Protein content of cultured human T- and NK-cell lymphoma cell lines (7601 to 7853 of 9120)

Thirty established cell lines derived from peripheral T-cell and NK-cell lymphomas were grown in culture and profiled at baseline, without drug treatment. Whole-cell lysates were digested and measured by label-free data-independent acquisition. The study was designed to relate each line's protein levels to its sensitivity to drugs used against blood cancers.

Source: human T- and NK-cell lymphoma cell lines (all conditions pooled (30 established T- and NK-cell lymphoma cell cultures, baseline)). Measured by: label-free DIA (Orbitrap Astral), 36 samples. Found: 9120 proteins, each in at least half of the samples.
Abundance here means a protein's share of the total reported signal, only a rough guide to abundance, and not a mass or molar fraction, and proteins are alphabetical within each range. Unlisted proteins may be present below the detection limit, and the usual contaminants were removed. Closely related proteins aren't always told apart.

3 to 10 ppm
Tyrosine-protein kinase ABL2 (ABL2); BRCA1-A complex subunit Abraxas 1 (ABRAXAS1); Adhesion G protein-coupled receptor E2 (ADGRE2); Protein AHNAK2 (AHNAK2); Brefeldin A-inhibited guanine nucleotide-exchange protein 3 (ARFGEF3); Argininosuccinate synthase (ASS1); Ubiquitin-like-conjugating enzyme ATG10 (ATG10); B-cell CLL/lymphoma 7 protein family member A (BCL7A); Protein aurora borealis (BORA); Caspase recruitment domain-containing protein 19 (CARD19); Protein CBFA2T2 (CBFA2T2); CD226 antigen (CD226); Centromere protein P (CENPP); Centrosomal protein of 57 kDa (CEP57); MICOS complex subunit MIC25 (CHCHD6); Battenin (CLN3); CST complex subunit CTC1 (CTC1); Cytoplasmic dynein 2 heavy chain 1 (DYNC2H1); Eukaryotic translation initiation factor 2-alpha kinase 1 (EIF2AK1); EVI5-like protein (EVI5L); F-box only protein 31 (FBXO31).
Acyl-coenzyme A diphosphatase FITM2 (FITM2); FUN14 domain-containing protein 1 (FUNDC1); Guanine nucleotide-binding protein subunit alpha-12 (GNA12); Probable E3 ubiquitin-protein ligase HERC3 (HERC3); HLA class II histocompatibility antigen, DM alpha chain (HLA-DMA); HLA class II histocompatibility antigen, DO alpha chain (HLA-DOA); Heparanase (HPSE); Heat shock factor protein 2 (HSF2); Kelch repeat and BTB domain-containing protein 6 (KBTBD6); Kelch-like protein 22 (KLHL22); Lethal(3)malignant brain tumor-like protein 3 (L3MBTL3); Phospholysine phosphohistidine inorganic pyrophosphate phosphatase (LHPP); Low-density lipoprotein receptor-related protein 10 (LRP10); Leucine-rich repeat-containing protein 28 (LRRC28); Methyl-CpG-binding domain protein 1 (MBD1); Monoglyceride lipase (MGLL); Peptide chain release factor 1, mitochondrial (MTRF1); Bifunctional heparan sulfate N-deacetylase/N-sulfotransferase 2 (NDST2); ORM1-like protein 3 (ORMDL3); Peroxisomal targeting signal 2 receptor (PEX7); Type 2 phosphatidylinositol 4,5-bisphosphate 4-phosphatase (PIP4P2).
Peroxisome proliferator-activated receptor delta (PPARD); Protein phosphatase 1 regulatory inhibitor subunit 16B (PPP1R16B); Prostaglandin F2 receptor negative regulator (PTGFRN); Prostate tumor-overexpressed gene 1 protein (PTOV1); PWWP domain-containing DNA repair factor 3A (PWWP3A); Ras-related protein Rab-11A (RAB11A); RAS guanyl-releasing protein 1 (RASGRP1); Retinoblastoma-like protein 2 (RBL2); Required for excision 1-B domain-containing protein (REX1BD); E3 ubiquitin-protein ligase RNF8 (RNF8); RING finger and SPRY domain-containing protein 1 (RSPRY1); Semaphorin-4C (SEMA4C); Zinc transporter ZIP6 (SLC39A6); Sodium-driven chloride bicarbonate exchanger (SLC4A10); Protein spinster homolog 1 (SPNS1); Signal peptide peptidase-like 2B (SPPL2B); Transcription initiation protein SPT3 homolog (SUPT3H); Histone-lysine N-methyltransferase SUV39H2 (SUV39H2); Synaptotagmin-like protein 3 (SYTL3); Transmembrane anterior posterior transformation protein 1 homolog (TAPT1); Transcription factor 19 (TCF19).
Transcription factor 4 (TCF4); TERF1-interacting nuclear factor 2 (TINF2); Transmembrane protein 248 (TMEM248); Trimeric intracellular cation channel type B (TMEM38B); Transmembrane protein 50A (TMEM50A); Trinucleotide repeat-containing gene 18 protein (TNRC18); Thioredoxin domain-containing protein 11 (TXNDC11); UBX domain-containing protein 2B (UBXN2B); Zinc finger and BTB domain-containing protein 7B (ZBTB7B); Zinc finger FYVE domain-containing protein 9 (ZFYVE9); Zinc finger protein 124 (ZNF124); Zinc finger protein 414 (ZNF414).

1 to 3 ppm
Alpha-aminoadipic semialdehyde synthase, mitochondrial (AASS); ATP-binding cassette sub-family C member 10 (ABCC10); Acyl-CoA dehydrogenase family member 11 (ACAD11); Activity-dependent neuroprotector homeobox protein 2 (ADNP2); Kynurenine formamidase (AFMID); Acylglycerol kinase, mitochondrial (AGK); 1-acyl-sn-glycerol-3-phosphate acyltransferase epsilon (AGPAT5); Transcription factor Gibbin (AHDC1); Ankyrin repeat domain-containing protein 13C (ANKRD13C); Adenomatous polyposis coli protein (APC); Amyloid-beta precursor protein (APP).
Rho GTPase-activating protein 12 (ARHGAP12); Rho GTPase-activating protein 21 (ARHGAP21); Arf-GAP with SH3 domain, ANK repeat and PH domain-containing protein 2 (ASAP2); Activating transcription factor 7-interacting protein 2 (ATF7IP2); Queuosine-tRNA galactosyltransferase (B3GNTL1); Transcription regulator protein BACH1 (BACH1); B-cell lymphoma/leukemia 11B (BCL11B); BRD4-interacting chromatin-remodeling complex-associated protein-like (BICRAL); Break repair meiotic recombinase recruitment factor 1 (BRME1); C2 domain-containing protein 3 (C2CD3); Complement C3 (C3).
Voltage-dependent L-type calcium channel subunit beta-2 (CACNB2); Cdc42 effector protein 4 (CDC42EP4); Cadherin-2 (CDH2); Cyclin-dependent kinase 10 (CDK10); Protein CEBPZOS (CEBPZOS); Cbp/p300-interacting transactivator 2 (CITED2); Creatine kinase B-type (CKB); CKLF-like MARVEL transmembrane domain-containing protein 6 (CMTM6); Nuclear envelope phosphatase-regulatory subunit 1 (CNEP1R1); Metal transporter CNNM4 (CNNM4); Cordon-bleu protein-like 1 (COBLL1).
Collagen alpha-1(III) chain (COL3A1); Collagen alpha-2(IX) chain (COL9A2); Ubiquinone biosynthesis protein COQ4 homolog, mitochondrial (COQ4); Centrosomal P4.1-associated protein (CPAP); Cytoplasmic polyadenylation element-binding protein 2 (CPEB2); Cytoplasmic polyadenylation element-binding protein 4 (CPEB4); CBP80/20-dependent translation initiation factor (CTIF); DNA damage-inducible transcript 4 protein (DDIT4); Diacylglycerol O-acyltransferase 1 (DGAT1); Disks large homolog 3 (DLG3); DnaJ homolog subfamily B member 9 (DNAJB9).
Dipeptidyl peptidase 4 (DPP4); Probable E3 ubiquitin-protein ligase DTX2 (DTX2); Decapping and exoribonuclease protein (DXO); Dynein light chain Tctex-type protein 2B (DYNLT2B); Endosome/lysosome-associated apoptosis and autophagy regulator family member 2 (ELAPOR2); Enhancer of polycomb homolog 2 (EPC2); Protein C-ets-2 (ETS2); Fanconi anemia core complex-associated protein 24 (FAAP24); Protein FAM193B (FAM193B); Protein FAM241B (FAM241B); Protein FAM8A1 (FAM8A1).
Fanconi anemia group F protein (FANCF); FERM, ARHGEF and pleckstrin domain-containing protein 2 (FARP2); F-box DNA helicase 1 (FBH1); Fibrosin-1-like protein (FBRSL1); FGGY carbohydrate kinase domain-containing protein (FGGY); GA-binding protein subunit beta-2 (GABPB2); Glycosylated lysosomal membrane protein (GLMP); Guanine nucleotide-binding protein subunit alpha-15 (GNA15); Interferon-induced protein 44 (IFI44); Intraflagellar transport protein 57 homolog (IFT57); Intraflagellar transport protein 88 homolog (IFT88).
Putative transmembrane protein INAFM2 (INAFM2); Inositol polyphosphate 4-phosphatase type II (INPP4B); Phosphatidylinositide phosphatase SAC2 (INPP5F); Dynein regulatory complex protein 9 (IQCG); IQ motif and ubiquitin-like domain-containing protein (IQUB); Insulin gene enhancer protein ISL-2 (ISL2); Integrin alpha-V (ITGAV); Integrin alpha-X (ITGAX); Jerky protein homolog (JRK); BTB/POZ domain-containing protein KCTD1 (KCTD1); Centrosomal protein kizuna (KIZ).
Kelch domain-containing protein 10 (KLHDC10); Kelch-like protein 5 (KLHL5); Laminin subunit alpha-4 (LAMA4); Ligand-dependent corepressor (LCOR); Lymphoid enhancer-binding factor 1 (LEF1); Lysosomal-trafficking regulator (LYST); Microtubule-associated protein 9 (MAP9); MAP/microtubule affinity-regulating kinase 4 (MARK4); Microtubule-associated serine/threonine-protein kinase 2 (MAST2); Membrane-bound transcription factor site-1 protease (MBTPS1); Microfibril-associated glycoprotein 3 (MFAP3).
Mitofusin-1 (MFN1); Alpha-1,6-mannosylglycoprotein 6-beta-N-acetylglucosaminyltransferase A (MGAT5); MICOS complex subunit MIC13 (MICOS13); Large ribosomal subunit protein mL52 (MRPL52); MSL complex subunit 3 (MSL3); N-acyl-phosphatidylethanolamine-hydrolyzing phospholipase D (NAPEPLD); Neurobeachin (NBEA); NADH dehydrogenase [ubiquinone] 1 alpha subcomplex subunit 3 (NDUFA3); Nebulette (NEBL); NF-kappa-B inhibitor-like protein 1 (NFKBIL1); NLR family member X1 (NLRX1).
Nephrocystin-4 (NPHP4); Oxidation resistance protein 1 (OXR1); Polyadenylate-binding protein-interacting protein 2B (PAIP2B); Protein mono-ADP-ribosyltransferase PARP3 (PARP3); PDZ and LIM domain protein 2 (PDLIM2); GPI alpha-1,4-mannosyltransferase I, stabilizing subunit (PIGX); Pleckstrin homology domain-containing family B member 2 (PLEKHB2); Procollagen-lysine,2-oxoglutarate 5-dioxygenase 2 (PLOD2); Phospholipid scramblase 3 (PLSCR3); DNA-directed RNA polymerase III subunit RPC7-like (POLR3GL); Lysosomal thioesterase PPT2 (PPT2).
Inactive tyrosine-protein kinase PRAG1 (PRAG1); RNA-binding protein 48 (RBM48); Roquin-2 (RC3H2); DNA-binding protein RFX7 (RFX7); Rhomboid domain-containing protein 3 (RHBDD3); RING finger protein 11 (RNF11); E3 ubiquitin ligase RNF121 (RNF121); E3 ubiquitin-protein ligase RNF135 (RNF135); E3 ubiquitin-protein ligase RNF19B (RNF19B); Aminopeptidase RNPEPL1 (RNPEPL1); Run domain Beclin-1-interacting and cysteine-rich domain-containing protein (RUBCN).
Store-operated calcium entry-associated regulatory factor (SARAF); Sentrin-specific protease 2 (SENP2); SET-binding protein (SETBP1); Solute carrier family 23 member 2 (SLC23A2); Neutral amino acid transporter 9 (SLC38A9); Solute carrier family 67 member A1 (SLC67A1); E3 ubiquitin-protein ligase SMURF2 (SMURF2); Synaptosomal-associated protein 47 (SNAP47); Sorting nexin-25 (SNX25); Transcription factor SOX-4 (SOX4); Spermatogenesis-associated protein 7 (SPATA7).
Protein spire homolog 1 (SPIRE1); DNA-dependent metalloprotease SPRTN (SPRTN); CMP-N-acetylneuraminate-beta-galactosamide-alpha-2,3-sialyltransferase 4 (ST3GAL4); Transcription factor SPT20 homolog (SUPT20H); Transcription initiation factor TFIID subunit 1 (TAF1); TATA box-binding protein-associated factor RNA polymerase I subunit D (TAF1D); Tectonic-3 (TCTN3); Methylcytosine dioxygenase TET2 (TET2); TGF-beta receptor type-1 (TGFBR1); THAP domain-containing protein 3 (THAP3); Mitochondrial import inner membrane translocase subunit Tim29 (TIMM29).
Transmembrane protein 127 (TMEM127); E3 ubiquitin-protein ligase TM129 (TMEM129); Transmembrane protein 245 (TMEM245); Tensin-4 (TNS4); TOG array regulator of axonemal microtubules protein 2 (TOGARAM2); DNA topoisomerase I, mitochondrial (TOP1MT); TOX high mobility group box family member 2 (TOX2); Thiamine pyrophosphokinase 1 (TPK1); Tripartite motif-containing protein 2 (TRIM2); E3 ubiquitin-protein ligase TRIM9 (TRIM9); Twinkle mtDNA helicase (TWNK).
Twisted gastrulation protein homolog 1 (TWSG1); Thioredoxin-interacting protein (TXNIP); Ubiquitin-protein ligase E3B (UBE3B); Ubiquitin domain-containing protein 2 (UBTD2); Vesicle-associated membrane protein 3 (VAMP3); Vang-like protein 1 (VANGL1); Vacuolar protein sorting-associated protein 54 (VPS54); Xin actin-binding repeat-containing protein 1 (XIRP1); Xylosyltransferase 2 (XYLT2); Zinc finger BED domain-containing protein 5 (ZBED5); Zinc finger CCCH domain-containing protein 10 (ZC3H10).
DBF4-type zinc finger-containing protein 2 (ZDBF2); Palmitoyltransferase ZDHHC6 (ZDHHC6); mRNA decay activator protein ZFP36 (ZFP36); Zinc finger protein ZFPM1 (ZFPM1); Zinc finger Y-chromosomal protein (ZFY); Zinc finger protein 121 (ZNF121); Zinc finger protein 184 (ZNF184); Zinc finger protein 273 (ZNF273); Zinc finger protein 688 (ZNF688); Zinc finger protein 738 (ZNF738); Zinc finger protein 746 (ZNF746).
DNA annealing helicase and endonuclease ZRANB3 (ZRANB3); Uncharacterized protein ZSWIM9 (ZSWIM9).